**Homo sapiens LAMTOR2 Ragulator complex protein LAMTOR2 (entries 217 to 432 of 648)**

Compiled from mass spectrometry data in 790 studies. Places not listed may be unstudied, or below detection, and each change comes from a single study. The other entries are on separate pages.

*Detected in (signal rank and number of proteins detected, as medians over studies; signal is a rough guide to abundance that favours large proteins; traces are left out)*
  urinary bladder; #2200 of 4600 (1 study)
  lung tumor; #2700 of 6800 (2 studies, 1800 to 3600)
  SK-N-BE(2) cells; #2700 of 6600 (2 studies, 1900 to 3400)
  myoblasts; #1900 of 3400 (1 study)
  T-REx-293 cells; #3100 of 8900 (1 study)
  HPDE cells; #1700 of 2500 (1 study)
  induced hepatocytes; #2500 of 5900 (1 study)
  mesenchymal stem cells; #2600 of 6300 (3 studies, 2100 to 3300)
  LN-229 cells; #1800 of 2900 (1 study)
  BJ-5ta cells; #2700 of 6400 (1 study)
  HMC3 cells; #3000 of 8100 (2 studies, 2100 to 3900)
  esophagus; #2300 of 4700 (2 studies, 800 to 3800)
  melanoma cells; #2600 of 6100 (2 studies, 1900 to 3300)
  hTERT RPE-1 cells; #3000 of 7800 (2 studies, 1200 to 4700)
  MelJuSo cells; #2700 of 6700 (1 study)
  diffuse intrinsic pontine glioma cells; #1900 of 3300 (1 study)
  SH-SY5Y cells; #2900 of 7500 (12 studies, middle half 2300 to 3700)
  colon; #2600 of 5800 (2 studies, 2100 to 3000)
  HCT-15 cells; #2600 of 5900 (2 studies, 1500 to 3700)
  temporal artery; #2200 of 4200 (1 study)
  N/TERT keratinocytes; #2300 of 4700 (1 study)
  prostate cancer organoids; #2800 of 7100 (1 study)
  synovial membrane; #2800 of 7000 (1 study)
  left ventricle; #2400 of 5000 (3 studies, 2200 to 3500)
  HUVEC; #2800 of 6500 (5 studies, 1600 to 3900)
  HEK293T cells; #2800 of 6700 (20 studies, middle half 2300 to 3600)
  kidney tubulointerstitium; #2800 of 6800 (1 study)
  PC-3 cells; #2900 of 7200 (4 studies, 1700 to 3200)
  sonicate fluid; #1800 of 2700 (1 study)
  myoblasts (Homo sapiens with Zika virus); #2000 of 3300 (1 study)
  MCF7 and T47D cells; #3000 of 7400 (1 study)
  synovial fibroblasts; #2700 of 6000 (1 study)
  colon cancer cells; #2700 of 6100 (1 study)
  pelvis; #2600 of 5400 (1 study)
  RH36 cells; #2300 of 4300 (1 study)
  T24 cells; #3100 of 7700 (2 studies, 3000 to 3200)
  SK-OV-3 cells; #2200 of 3900 (3 studies, 1100 to 3000)
  DLD-1 cells; #3100 of 7800 (4 studies, 1900 to 3500)
  ALL-SIL cells; #2000 of 3300 (1 study)
  Ewing sarcoma cells; #3000 of 7300 (1 study)
  NB4 cells; #2200 of 3800 (1 study)
  SeAx cells; #2100 of 3500 (1 study)
  induced regulatory T cells; #2100 of 3500 (1 study)
  endothelial colony forming cells; #3300 of 8300 (1 study)
  ARPE-19 cells; #2900 of 6600 (2 studies, 1800 to 4000)
  SF188 cells; #1900 of 2800 (1 study)
  1BR3-hTERT cells; #3100 of 7400 (1 study)
  kidney organoids; #2200 of 3800 (2 studies, 2200 to 2300)
  renal proximal tubular epithelial cells; #3100 of 7500 (1 study)
  germinal vesicle oocytes; #2800 of 6000 (1 study)
  MOLT-4 cells; #2700 of 5600 (2 studies, 2000 to 3400)
  H4 cells; #2600 of 5100 (1 study)
  EA.hy926 cells; #3200 of 7900 (2 studies, 2600 to 3900)
  HCT116 cells; #3100 of 7300 (12 studies, middle half 2700 to 4100)
  MV4-11 cells; #3000 of 6700 (5 studies, 1900 to 4200)
  MCF10A cells; #2900 of 6300 (7 studies, 1800 to 3900)
  bronchial epithelial cells; #2200 of 3700 (1 study)
  medulloblastoma; #3200 of 7700 (2 studies, 2800 to 3600)
  kidney; #2100 of 3200 (5 studies, 1500 to 2700)
  COR-L24 cells; #3400 of 8500 (1 study)
  HGEK-16 gingival keratinocytes (Homo sapiens with Aggregatibacter aphrophilus); #2100 of 3300 (1 study)
  HFF-1 cells; #3100 of 7200 (2 studies, 3100 to 3200)
  exocrine pancreas; #2800 of 5800 (2 studies, 1800 to 3900)
  Jurkat cells; #3000 of 6700 (12 studies, middle half 2300 to 4100)
  CD34+ hematopoietic stem/progenitor cells; #3100 of 7000 (1 study)
  urothelial cells; #3200 of 7500 (1 study)
  trophectoderm stem cells; #2000 of 3000 (1 study)
  NCI-H2030 cells; #2900 of 6200 (1 study)
  fibroblasts (Homo sapiens with human cytomegalovirus); #3000 of 6600 (1 study)
  HEK293 cells; #3100 of 7000 (26 studies, middle half 2400 to 3900)
  A549 cells (Homo sapiens with Influenza A virus); #3500 of 8800 (2 studies, 2600 to 4400)
  astrocytes; #2800 of 5600 (1 study)
  A-498 cells; #2700 of 5300 (2 studies, 1900 to 3600)
  NCI-H23 cells; #2900 of 6100 (2 studies, 2400 to 3500)
  T47D cells; #2600 of 4800 (7 studies, 1400 to 4100)
  naive T cells; #2800 of 5400 (1 study)
  KGN cells; #2500 of 4600 (2 studies, 2300 to 2800)
  urothelial cells (Homo sapiens with BK polyomavirus); #3300 of 7500 (1 study)
  iPSC-derived cardiac cells; #3100 of 6800 (1 study)
  SU.86.86 cells; #3400 of 7900 (1 study)
  renal proximal tubular epithelial cells (Homo sapiens with BK polyomavirus); #3300 of 7500 (1 study)
  craniopharyngioma; #2300 of 3600 (1 study)
  U-87 MG cells; #3400 of 7900 (2 studies, 2200 to 4500)
  activated CD4+ T cells; #2200 of 3400 (1 study)
  HGEK-16 gingival keratinocytes (Homo sapiens with Aggregatibacter actinomycetemcomitans); #2200 of 3300 (1 study)
  right atrium; #2800 of 5200 (2 studies, 2400 to 3100)
  SK-MEL-147 cells; #3400 of 8000 (1 study)
  H1299 cells; #3300 of 7500 (2 studies, 2900 to 3700)
  low-density neutrophils; #2200 of 3200 (1 study)
  gastric cancer cell lines; #3300 of 7500 (1 study)
  Caki-1 cells; #2200 of 3400 (1 study)
  SaOS-2 cells; #2800 of 5400 (2 studies, 1600 to 4000)
  ERα-CALUX cells; #2600 of 4700 (1 study)
  HEK293 Flp-In cells; #3500 of 8400 (1 study)
  iPS cells; #2400 of 3800 (4 studies, 2200 to 5200)
  ACHN cells; #2300 of 3400 (1 study)
  PSN1 cells; #3600 of 8900 (1 study)
  astrocytes (Homo sapiens with Human immunodeficiency virus 1 with Severe acute respiratory syndrome coronavirus 2); #2900 of 5600 (1 study)
  HBEC3-KT cells; #2600 of 4600 (1 study)
  astrocytes (Homo sapiens with Severe acute respiratory syndrome coronavirus 2); #2900 of 5600 (1 study)
  OV231 cells; #3300 of 7200 (1 study)
  A375R cells; #2900 of 5600 (1 study)
  A549 cells (Homo sapiens with Human adenovirus C serotype 5); #2900 of 5600 (1 study)
  memory T cells; #2900 of 5500 (1 study)
  Caki-2 cells; #2200 of 3300 (1 study)
  patient-derived glioblastoma cells; #2500 of 4100 (1 study)
  A549-hACE2 cells; #3200 of 6700 (1 study)
  liver; #2700 of 4900 (13 studies, middle half 2700 to 3300)
  2-cell embryo; #3100 of 6100 (1 study)
  SK-N-SH cells (Homo sapiens with Severe acute respiratory syndrome coronavirus 2); #2700 of 4600 (1 study)
  Calu-3 cells; #3400 of 7400 (1 study)
  CuFi-5 cells; #2400 of 3700 (1 study)
  iPSC-derived cardiomyocytes; #3100 of 6200 (5 studies, 1500 to 3700)
  vertebra; #3000 of 5700 (1 study)
  JeKo-1 cells; #2900 of 5500 (1 study)
  SW48 cells; #2300 of 3400 (1 study)
  HMEC-1 cells; #2300 of 3300 (1 study)
  MDA-MB-231 cells; #3000 of 5700 (13 studies, middle half 2500 to 4100)
  CD4+CCR6+ T cells; #2800 of 5000 (1 study)
  stem cell-derived cerebral organoids; #3000 of 5600 (1 study)
  HGEK-16 gingival keratinocytes (Homo sapiens with Aggregatibacter aphrophilus with Aggregatibacter actinomycetemcomitans); #2300 of 3300 (1 study)
  lentoid bodies; #3700 of 8700 (1 study)
  foreskin fibroblasts; #2800 of 5100 (2 studies, 1500 to 4100)
  BLM cells; #3500 of 7700 (1 study)
  HSMM-C3 cells; #2500 of 4100 (1 study)
  AC16 cells; #3200 of 6500 (2 studies, 2100 to 4300)
  VCaP cells; #3100 of 6300 (2 studies, 2200 to 4100)
  HFF-1 cells (Homo sapiens with Human betaherpesvirus 5); #2800 of 5100 (1 study)
  SCaBER cells; #2900 of 5400 (1 study)
  LX-2 cells; #3400 of 7300 (2 studies, 3200 to 3600)
  KM12C cells; #3300 of 6800 (1 study)
  nasal mucosa; #2500 of 4000 (1 study)
  myotubes; #2800 of 4800 (1 study)
  U251 cells; #2700 of 4400 (2 studies, 2000 to 3300)
  AsPC-1 cells; #2500 of 4000 (3 studies, 1200 to 3400)
  dentate gyrus; #2800 of 4900 (1 study)
  GAMG cells; #3300 of 6600 (1 study)
  umbilical vein endothelial cells; #3100 of 5900 (3 studies, 2200 to 3300)
  bronchoalveolar lavage fluid; #2700 of 4600 (1 study)
  Caco-2 cells (Homo sapiens with Severe acute respiratory syndrome coronavirus 2); #2800 of 4900 (3 studies, 2100 to 3500)
  HepG2 cells; #3500 of 7400 (14 studies, middle half 2900 to 3900)
  OVCAR-8 cells; #3100 of 6000 (1 study)
  medulloblastoma tumor; #3700 of 8300 (1 study)
  glioma stem cells; #3700 of 8500 (2 studies, 3100 to 4400)
  Ramos cells; #2700 of 4500 (3 studies, 1500 to 3500)
  BT-474 cells; #3100 of 5800 (4 studies, 2200 to 3600)
  Huh7 xenograft tumor (Homo sapiens with Mus musculus); #2700 of 4400 (1 study)
  iPSC-derived astrocytes (Homo sapiens with JC polyomavirus); #3600 of 7600 (1 study)
  OCI-AML2 cells; #2700 of 4400 (1 study)
  pheochromocytoma cells; #2500 of 3600 (1 study)
  MIA PaCa-2 cells; #3200 of 6100 (7 studies, 2600 to 4700)
  HFFF-TERT fibroblasts (Homo sapiens with Human betaherpesvirus 5); #3400 of 7000 (2 studies, 3100 to 3800)
  A549-hACE2 cells (Homo sapiens with Severe acute respiratory syndrome coronavirus 2); #3400 of 6700 (1 study)
  SK-MEL-239 cells; #2800 of 4700 (1 study)
  liver sinusoidal endothelial cells; #3400 of 6800 (1 study)
  head and neck squamous cell carcinoma tumor; #4000 of 9200 (1 study)
  22Rv1 cells; #3300 of 6300 (4 studies, 2300 to 4000)
  brain microvascular endothelial cells; #3000 of 5300 (3 studies, 2500 to 5200)
  prostate; #2800 of 4700 (2 studies, 1500 to 4100)
  colon mucosa; #2800 of 4600 (2 studies, 2600 to 3000)
  LS180 cells; #4300 of 11000 (1 study)
  LM3 cells; #3000 of 5300 (1 study)
  HT-29 cells; #3600 of 7500 (5 studies, 1900 to 4300)
  BT-549 cells; #3200 of 5900 (4 studies, 2300 to 3500)
  SW480 cells; #3600 of 7400 (6 studies, 2400 to 5500)
  KM12SM cells; #3400 of 6700 (1 study)
  GSC456 glioblastoma stem cells; #3500 of 7000 (1 study)
  A549 cells; #3600 of 7400 (14 studies, middle half 2300 to 4300)
  cultured breast cell line; #3500 of 6900 (1 study)
  OVCAR-3 cells; #3900 of 8700 (2 studies, 3900 to 4000)
  heart left ventricle; #3100 of 5500 (3 studies, 1600 to 4500)
  SW620 cells; #3500 of 6800 (3 studies, 3400 to 5500)
  HFFF-TERT fibroblasts; #3500 of 6900 (2 studies, 1800 to 5300)
  bone marrow plasma cells; #3300 of 5900 (1 study)
  CD4+ CAR-T cells; #3000 of 5100 (1 study)
  fibroblasts (Homo sapiens with Murine respirovirus); #3600 of 7300 (1 study)
  A673 cells; #3400 of 6300 (1 study)
  LGG275 astrocytoma cells; #3100 of 5300 (1 study)
  hepatocytes; #3000 of 4800 (2 studies, 2900 to 3000)
  granulosa cells; #2900 of 4600 (1 study)
  D283 Med cells; #4200 of 9600 (1 study)
  cancer cell lines; #3600 of 6900 (2 studies, 3400 to 3800)
  MKL-1 cells (Homo sapiens with Merkel cell polyomavirus); #2700 of 3900 (1 study)
  NCI-H292 cells; #3300 of 6000 (1 study)
  mammary epithelial and breast cancer cell lines; #2800 of 4300 (1 study)
  iPSC-derived retinal pigment epithelium; #3800 of 7600 (1 study)
  HFFF2 cells; #3500 of 6700 (1 study)
  U2OS cells; #3500 of 6600 (9 studies, middle half 2900 to 3900)
  HFFF-TERT fibroblasts (Homo sapiens with Vaccinia virus); #3600 of 6900 (2 studies, 1800 to 5400)
  MDA-MB-468 cells; #3900 of 8200 (2 studies, 3500 to 4300)
  brain; #3300 of 5700 (2 studies, 3000 to 3500)
  embryonic stem cells; #3700 of 7200 (5 studies, 2300 to 5300)
  pericytes; #3500 of 6500 (1 study)
  pancreatic islets; #3600 of 6900 (1 study)
  Panc-1 cells; #3600 of 6800 (4 studies, 3300 to 4000)
  choroid plexus organoids; #3500 of 6300 (1 study)
  HFFF-TERT fibroblasts (Homo sapiens with human cytomegalovirus); #3300 of 5800 (1 study)
  NCI-H1568 cells; #3700 of 7200 (1 study)
  enteroids; #3500 of 6300 (1 study)
  A1847 cells; #2900 of 4400 (1 study)
  sperm; #3200 of 5300 (2 studies, 1200 to 5200)
  iPSC-derived cardiomyocyte differentiation culture; #2900 of 4400 (1 study)
  RKO cells; #3600 of 6700 (2 studies, 2300 to 5000)
  skull; #3200 of 5100 (1 study)
  MRC-5 cells; #3400 of 5900 (1 study)
  left atrium; #3200 of 5300 (1 study)
  Mast97 cells; #4200 of 8700 (1 study)
  pericytes (Homo sapiens with Human immunodeficiency virus 1 with Severe acute respiratory syndrome coronavirus 2); #3600 of 6500 (1 study)
  pericytes (Homo sapiens with Severe acute respiratory syndrome coronavirus 2); #3600 of 6500 (1 study)
  A549-ACE2 cells; #3200 of 5100 (1 study)
  A375 cells; #3500 of 6200 (10 studies, middle half 3000 to 4100)
  heart; #3000 of 4400 (2 studies)
  patient-derived tumoroids; #3700 of 6600 (1 study)
  KURAMOCHI cells; #3200 of 5100 (1 study)
  breast tumor; #3100 of 4600 (3 studies, 2800 to 4400)
  A549-ACE2 cells (Homo sapiens with Severe acute respiratory syndrome coronavirus 2); #3200 of 5000 (2 studies)